tvp23 – Golgi apparatus membrane protein tvp23, Schizosaccharomyces pombe [Q9Y7K7]

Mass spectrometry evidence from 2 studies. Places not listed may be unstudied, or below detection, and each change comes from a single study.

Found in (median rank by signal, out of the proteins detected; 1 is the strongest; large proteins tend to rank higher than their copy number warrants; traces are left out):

- cultured cells — rank 2300 of 3600 (1 study)

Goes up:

- phosphate-free medium for 8 h vs before starvation — Schizosaccharomyces pombe whole-cell lysates — 1.6-fold
- phosphate-free medium for 12 h vs before starvation — Schizosaccharomyces pombe whole-cell lysates — 1.7-fold
- phosphate-free medium for 24 h vs before starvation — Schizosaccharomyces pombe whole-cell lysates — 2-fold